# LOC_Os03g53800 – Glycosyl hydrolase family 3 N terminal domain containing protein, expressed, Oryza sativa

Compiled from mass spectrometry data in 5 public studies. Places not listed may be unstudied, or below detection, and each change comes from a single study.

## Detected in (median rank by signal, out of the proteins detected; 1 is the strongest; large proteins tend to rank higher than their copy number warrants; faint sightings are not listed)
shoot	rank 60 of 4300 (1 study)
shoot (Oryza sativa with Rhizoctonia solani)	rank 68 of 4300 (1 study)
leaf (Oryza sativa with Magnaporthe oryzae)	rank 130 of 2300 (1 study)
leaf	rank 210 of 2900 (3 studies, 160 to 320)
leaf (Oryza sativa with Schizotetranychus oryzae)	rank 220 of 510 (1 study)
anther	rank 1000 of 1700 (1 study)

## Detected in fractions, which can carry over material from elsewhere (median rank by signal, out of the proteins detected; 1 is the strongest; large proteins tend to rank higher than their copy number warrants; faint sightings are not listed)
shoot, extracellular vesicles	rank 410 of 3900 (1 study)